Danio rerio elmo3, Engulfment and cell motility 3

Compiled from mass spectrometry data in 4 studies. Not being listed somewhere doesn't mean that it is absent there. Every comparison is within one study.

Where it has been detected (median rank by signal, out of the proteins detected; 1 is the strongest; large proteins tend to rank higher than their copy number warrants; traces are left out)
* PAC2 cells | rank 2400 of 6400 (1 study)
* sperm | rank 2700 of 4700 (1 study)
* larval trunk | rank 3600 of 6800 (1 study)
* embryo | rank 4700 of 7700 (1 study)